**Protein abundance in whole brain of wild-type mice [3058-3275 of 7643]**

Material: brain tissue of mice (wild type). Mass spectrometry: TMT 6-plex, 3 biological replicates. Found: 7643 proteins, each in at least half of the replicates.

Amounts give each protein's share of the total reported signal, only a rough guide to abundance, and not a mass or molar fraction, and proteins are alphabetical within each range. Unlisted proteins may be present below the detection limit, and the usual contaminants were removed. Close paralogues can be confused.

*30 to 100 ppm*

| gene name | accession | protein name |
| --- | --- | --- |
| Abca7 | B7ZNA4 | Abca7 protein |
| Abcb9 | Q9JJ59 | ABC-type oligopeptide transporter ABCB9 |
| Abhd14b | E9QN99 | Alpha/beta hydrolase domain-containing protein 14B |
| Ache | B9UIT4 | Acetylcholinesterase |
| Acp6 | Q8BP40 | Lysophosphatidic acid phosphatase type 6 |
| Actb | O89054 | Cytoskeletal beta-actin |
| Agfg2 | Q3U2K8 | Arf-GAP domain and FG repeat-containing protein 2 |
| Akt2 | Q3TY95 | MCG22777, isoform CRA_a |
| Ampd3 | O08739 | AMP deaminase 3 |
| Ankrd63 | A2ARS0 | Ankyrin repeat domain-containing protein 63 |
| Ap1s1 | P61967 | AP-1 complex subunit sigma-1A |
| Ap3s1 | Q9DCR2 | AP-3 complex subunit sigma-1 |
| Aqr | Q8CFQ3 | RNA helicase aquarius |
| Arhgef18 | Q6P9R4 | Rho guanine nucleotide exchange factor 18 |
| Armc10 | Q9D0L7 | Armadillo repeat-containing protein 10 |
| Arpin | Q9D0A3 | Arpin |
| Arsa | P50428 | Arylsulfatase A |
| Arsb | P50429 | Arylsulfatase B |
| Asph | Q8BSY0 | Aspartyl/asparaginyl beta-hydroxylase |
| Atl3 | Q91YH5 | Atlastin-3 |
| Bai2 | H7BWZ2 | Brain-specific angiogenesis inhibitor 2 |
| Baiap3 | B2RY68 | BAI1-associated protein 3 |
| Bltp2 | Q5SYL3 | Bridge-like lipid transfer protein family member 2 |
| Bmpr2 | O35607 | Bone morphogenetic protein receptor type-2 |
| Btbd17 | Q9DB72 | BTB/POZ domain-containing protein 17 |
| Bzw2 | Q91VK1 | eIF5-mimic protein 1 |
| C1qa | P98086 | Complement C1q subcomponent subunit A |
| C4b | B2RWX2 | Complement component 4B (Childo blood group) |
| Cacng3 | Q9JJV5 | Voltage-dependent calcium channel gamma-3 subunit |
| Cacng8 | F7CZ64 | Voltage-dependent calcium channel gamma subunit |
| Cast | P51125 | Calpastatin |
| Cdc16 | Q3TI84 | CDC16 cell division cycle 16 homolog (S. cerevisiae), isoform CRA_e |
| Chat | Q8BQV2 | Choline O-acetyltransferase |
| Chmp7 | Q8R1T1 | Charged multivesicular body protein 7 |
| Cog7 | Q3UM29 | Conserved oligomeric Golgi complex subunit 7 |
| Comt | O88587 | Catechol O-methyltransferase |
| Cox6a1 | Q9DCW5 | Cytochrome c oxidase subunit 6A, mitochondrial |
| Cox7b | P56393 | Cytochrome c oxidase subunit 7B, mitochondrial |
| Cpne2 | P59108 | Copine-2 |
| Crtc1 | Q68ED7 | CREB-regulated transcription coactivator 1 |
| Cstb | Q62426 | Cystatin-B |
| Cstf2 | B3V097 | BetaCstF-64 variant 3 |
| Ctage5 | E9PY90 | cTAGE family member 5 |
| Cul4a | Q3TCH7 | Cullin-4A |
| Dao | P18894 | D-amino-acid oxidase |
| Ddhd2 | Q80Y98 | Triacylglycerol hydrolase DDHD2 |
| Dgkd | E9PUQ8 | Diacylglycerol kinase delta |
| Dhdh | Q8K0E9 | Dhdh protein |
| Dpm1 | O70152 | Dolichol-phosphate mannosyltransferase subunit 1 |
| Ecsit | Q9QZH6 | Evolutionarily conserved signaling intermediate in Toll pathway, mitochondrial |
| Eif2b1 | Q3UZR8 | Eukaryotic translation initiation factor 2B, subunit 1 (Alpha) |
| Eif2b3 | B1AUN2 | Translation initiation factor eIF2B subunit gamma |
| Emc10 | Q3TAS6 | ER membrane protein complex subunit 10 |
| Emc2 | Q6A0D1 | MKIAA0103 protein |
| Eml4 | F8WJ93 | Echinoderm microtubule-associated protein-like 4 |
| Eml6 | Q5SQM0 | Echinoderm microtubule-associated protein-like 6 |
| Enpep | Q52JJ6 | Aminopeptidase A |
| Eri3 | Q8C460 | ERI1 exoribonuclease 3 |
| Erlec1 | Q9CWA6 | Putative uncharacterized protein |
| Fam171a2 | A2A699 | Protein FAM171A2 |
| Fat1 | F2Z4A3 | Protein Fat1 |
| Fgfr1op2 | Q9CRA9 | FGFR1 oncogene partner 2 homolog |
| Fyttd1 | Q91Z49 | UAP56-interacting factor |
| Gabrb3 | P63080 | Gamma-aminobutyric acid receptor subunit beta-3 |
| Garnl3 | Q3V0G7 | GTPase-activating Rap/Ran-GAP domain-like protein 3 |
| Gid8 | Q9D7M1 | Glucose-induced degradation protein 8 homolog |
| Gipc1 | Q9Z0G0 | PDZ domain-containing protein GIPC1 |
| Gjc3 | Q921C1 | Gap junction gamma-3 protein |
| Glrx | Q3U6L3 | Glutaredoxin, isoform CRA_a |
| Gm2a | Q5F1Z8 | GM2 ganglioside activator protein |
| Gna12 | P27600 | Guanine nucleotide-binding protein subunit alpha-12 |
| Gng7 | G3X9Q2 | Guanine nucleotide-binding protein subunit gamma |
| Gpat4 | Q8K2C8 | Glycerol-3-phosphate acyltransferase 4 |
| Gpx1 | P11352 | Glutathione peroxidase 1 |
| Grid2ip | Q0QWG9 | Delphilin |
| H2ac21 | Q64522 | Histone H2A type 2-B |
| Hdac4 | Q6NZM9 | Histone deacetylase 4 |
| Hdhd5 | Q91WM2 | Haloacid dehalogenase-like hydrolase domain-containing 5 |
| Hebp1 | Q9R257 | Heme-binding protein 1 |
| Hmgn3 | Q9DCB1 | High mobility group nucleosome-binding domain-containing protein 3 |
| Hnrnph1 | Q8C2Q7 | Heterogeneous nuclear ribonucleoprotein H |
| Igf2r | B7ZWC4 | Insulin-like growth factor 2 receptor |
| Ikbkb | O88351 | Inhibitor of nuclear factor kappa-B kinase subunit beta |
| Itga1 | Q3V3R4 | Integrin alpha-1 |
| Itm2b | O89051 | Integral membrane protein 2B |
| Itpr2 | Q9Z329 | Inositol 1,4,5-trisphosphate-gated calcium channel ITPR2 |
| Kcnc1 | P15388 | Voltage-gated potassium channel KCNC1 |
| Kctd8 | Q50H33 | BTB/POZ domain-containing protein KCTD8 |
| Lrrfip2 | Q8C062 | Putative uncharacterized protein |
| Lsm2 | O35901 | G7b alternative form |
| Ltn1 | Q6A009 | E3 ubiquitin-protein ligase listerin |
| Lzic | Q8K3C3 | Protein LZIC |
| M6pr | P24668 | Cation-dependent mannose-6-phosphate receptor |
| Map6d1 | Q14BB9 | MAP6 domain-containing protein 1 |
| Mcam | Q8R2Y2 | Cell surface glycoprotein MUC18 |
| Mcat | Q8R3F5 | Malonyl-CoA-acyl carrier protein transacylase, mitochondrial |
| Mcur1 | Q9CXD6 | Mitochondrial calcium uniporter regulator 1 |
| Mfn1 | Q811U4 | Mitofusin-1 |
| Mib2 | Q8R516 | E3 ubiquitin-protein ligase MIB2 |
| Mipep | A6H611 | Mitochondrial intermediate peptidase |
| Mrpl17 | Q9D8P4 | Large ribosomal subunit protein bL17m |
| Mrpl45 | Q9D0Q7 | Large ribosomal subunit protein mL45 |
| Mrpl46 | Q9EQI8 | Large ribosomal subunit protein mL46 |
| Mrpl58 | Q8R035 | Large ribosomal subunit protein mL62 |
| Mtmr7 | Q9Z2C9 | Phosphatidylinositol-3-phosphate phosphatase MTMR7 |
| Mtmr9 | Q9Z2D0 | Myotubularin-related protein 9 |
| Mtres1 | Q9CQF4 | Mitochondrial transcription rescue factor 1 |
| Mtss1 | Q6ZQB7 | MKIAA0429 protein |
| Naa50 | Q6PGB6 | N-alpha-acetyltransferase 50 |
| Naga | Q3U6T2 | Putative uncharacterized protein |
| Nasp | B1AU75 | Nuclear autoantigenic sperm protein |
| ND2 | M1VMU3 | NADH-ubiquinone oxidoreductase chain 2 |
| ND5 | N0DTI5 | NADH-ubiquinone oxidoreductase chain 5 |
| Ndufaf1 | A2AQ17 | Complex I intermediate-associated protein 30, mitochondrial |
| Nhlrc2 | B2RR26 | NHL repeat containing 2 |
| Niban2 | Q8R1F1 | Protein Niban 2 |
| Nid2 | O88322 | Nidogen-2 |
| Nipsnap3b | Q9CQE1 | Protein NipSnap homolog 3B |
| Nrp2 | O35375 | Neuropilin-2 |
| Nsun2 | Q1HFZ0 | RNA cytosine C(5)-methyltransferase NSUN2 |
| Nucks1 | Q80XU3 | Nuclear ubiquitous casein and cyclin-dependent kinase substrate 1 |
| Numb | Q9QZS3 | Protein numb homolog |
| Nup107 | Q569X8 | Nucleoporin 107 |
| Otud7b | B2RUR8 | OTU domain-containing protein 7B |
| Pbdc1 | Q9D0B6 | Protein PBDC1 |
| Pcdh7 | E9Q2S0 | Protein Pcdh7 |
| Pfkfb2 | P70265 | 6-phosphofructo-2-kinase/fructose-2,6-bisphosphatase 2 |
| Pgs1 | Q8BHF7 | CDP-diacylglycerol--glycerol-3-phosphate 3-phosphatidyltransferase, mitochondrial |
| Pi4k2a | Q2TBE6 | Phosphatidylinositol 4-kinase type 2-alpha |
| Pik3ca | P42337 | Phosphatidylinositol 4,5-bisphosphate 3-kinase catalytic subunit alpha isoform |
| Pikfyve | Q9Z1T6 | 1-phosphatidylinositol 3-phosphate 5-kinase |
| Pla2g7 | Q60963 | Platelet-activating factor acetylhydrolase |
| Pld1 | Q9Z280 | Phospholipase D1 |
| Plekha7 | Q3UIL6 | Pleckstrin homology domain-containing family A member 7 |
| Plgrkt | Q9D3P8 | Plasminogen receptor (KT) |
| Plin3 | Q9DBG5 | Perilipin-3 |
| Plrg1 | Q922V4 | Pleiotropic regulator 1 |
| Pmm2 | Q545N8 | Phosphomannomutase |
| Pnpla6 | Q3TRM4 | Patatin-like phospholipase domain-containing protein 6 |
| Poglut1 | Q8BYB9 | Protein O-glucosyltransferase 1 |
| Ppp1r12b | Q8BG95 | Protein phosphatase 1 regulatory subunit 12B |
| Ppp2r5b | Q6PD28 | Serine/threonine-protein phosphatase 2A 56 kDa regulatory subunit beta isoform |
| Ppp6c | Q9CQR6 | Serine/threonine-protein phosphatase 6 catalytic subunit |
| Prkag1 | Q3TWR3 | Putative uncharacterized protein |
| Ptma | Q3UA54 | Putative uncharacterized protein |
| Ptprn | Q5DTQ3 | MKIAA4064 protein |
| Pycr3 | Q9DCC4 | Pyrroline-5-carboxylate reductase 3 |
| Qrsl1 | Q9CZN8 | Glutamyl-tRNA(Gln) amidotransferase subunit A, mitochondrial |
| Rab30 | Q923S9 | Ras-related protein Rab-30 |
| Ranbp9 | E9Q5D6 | Ran-binding protein 9 |
| Rapgef1 | Q3UHC1 | Protein Rapgef1 |
| Rbsn | Q80Y56 | Rabenosyn-5 |
| Rdh13 | Q8CEE7 | Retinol dehydrogenase 13 |
| Rexo2 | Q3T9B4 | Putative uncharacterized protein |
| Rictor | Q6QI06 | Rapamycin-insensitive companion of mTOR |
| Robo1 | G5E843 | Roundabout homolog 1 |
| Rpl27a | P14115 | Large ribosomal subunit protein uL15 |
| Rprd2 | Q6NXI6 | Regulation of nuclear pre-mRNA domain-containing protein 2 |
| Rps6kc1 | E9QMX4 | Ribosomal protein S6 kinase delta-1 |
| Rsf1 | E9Q4Y2 | Protein Rsf1 |
| Sars2 | Q9JJL8 | Serine--tRNA ligase, mitochondrial |
| Sbno1 | B2RRI2 | Protein strawberry notch homolog 1 |
| Scaper | F8VQ70 | Protein Scaper |
| Sec14l1 | A8Y5H7 | SEC14-like protein 1 |
| Seh1l | Q8R2U0 | Nucleoporin SEH1 |
| Sema4b | Q62179 | Semaphorin-4B |
| Sez6l | Q6P1D5 | Seizure 6-like protein |
| Sin3a | Q60520 | Paired amphipathic helix protein Sin3a |
| Slc25a13 | Q9QXX4 | Electrogenic aspartate/glutamate antiporter SLC25A13, mitochondrial |
| Slc25a46 | Q9CQS4 | Mitochondrial outer membrane protein SLC25A46 |
| Slc9a7 | Q8BLV3 | Sodium/hydrogen exchanger 7 |
| Smek1 | E9Q481 | Serine/threonine-protein phosphatase 4 regulatory subunit 3A |
| Snx17 | Q8BVL3 | Sorting nexin-17 |
| Spock2 | Q9ER58 | Testican-2 |
| Spon1 | Q8VCC9 | Spondin-1 |
| Srsf11 | E9Q6E5 | Protein Srsf11 |
| Srsf5 | Q9D8S5 | MCG7614, isoform CRA_c |
| Stambp | Q3TGB1 | Putative uncharacterized protein |
| Stk32c | Q8QZV4 | Serine/threonine-protein kinase 32C |
| Strip2 | B2RW20 | Family with sequence similarity 40, member B |
| Stt3b | Q3TDQ1 | Dolichyl-diphosphooligosaccharide--protein glycosyltransferase subunit STT3B |
| Stx4 | P70452 | Syntaxin-4 |
| Stx5 | Q8K1E0 | Syntaxin-5 |
| Surf1 | A2ALA6 | Surfeit gene 1, isoform CRA_a |
| Surf6 | P70279 | Surfeit locus protein 6 |
| Syngr1 | O55100 | Synaptogyrin-1 |
| Tbc1d5 | Q571D8 | MKIAA0210 protein |
| Tbl1x | Q9QXE7 | F-box-like/WD repeat-containing protein TBL1X |
| Tecpr2 | Q6ZQE1 | MKIAA0297 protein |
| Tenm3 | G3X907 | Odd Oz/ten-m homolog 3 (Drosophila) |
| Tial1 | Q921W2 | Nucleolysin TIAR |
| Tmem11 | Q8BK08 | Transmembrane protein 11, mitochondrial |
| Tmem132a | Q922P8 | Transmembrane protein 132A |
| Tmem35a | Q9D328 | Novel acetylcholine receptor chaperone |
| Tnpo3 | Q6P2B1 | Transportin-3 |
| Tomm40l | Q9CZR3 | Mitochondrial import receptor subunit TOM40B |
| Tomm5 | B1AXP6 | Mitochondrial import receptor subunit TOM5 homolog |
| Trappc12 | Q3UGE1 | Putative uncharacterized protein |
| Trappc5 | Q9CQA1 | Trafficking protein particle complex subunit 5 |
| Ttc39c | G3X8X1 | RIKEN cDNA 2810439F02 |
| Ttll12 | Q3UDE2 | Tubulin--tyrosine ligase-like protein 12 |
| Txndc12 | Q9CQU0 | Thioredoxin domain-containing protein 12 |
| Ube2r2 | Q6ZWZ2 | Ubiquitin-conjugating enzyme E2 R2 |
| Ubr1 | O70481 | E3 ubiquitin-protein ligase UBR1 |
| Ubxn1 | Q922Y1 | UBX domain-containing protein 1 |
| Ufl1 | Q8CCJ3 | E3 UFM1-protein ligase 1 |
| Ufsp2 | Q99K23 | Ufm1-specific protease 2 |
| Upf3b | Q3ULL6 | Protein Upf3b |
| Uqcc2 | Q9CQY6 | Ubiquinol-cytochrome c reductase complex assembly factor 2 |
| Usp8 | A2AI52 | Ubiquitin carboxyl-terminal hydrolase |
| Vars2 | Q3U2A8 | Valine--tRNA ligase, mitochondrial |
| Washc1 | Q8VDD8 | WASH complex subunit 1 |
| Wdr26 | Q8C6G8 | WD repeat-containing protein 26 |
| Wdr54 | Q9R0D8 | WD repeat-containing protein 54 |
| Wdr91 | Q7TMQ7 | WD repeat-containing protein 91 |
| Ythdc2 | B2RR83 | 3'-5' RNA helicase YTHDC2 |
| Zc3h7b | F8VPP8 | Protein Zc3h7b |
| Zmynd8 | Q80Y82 | Protein kinase C binding protein 1 |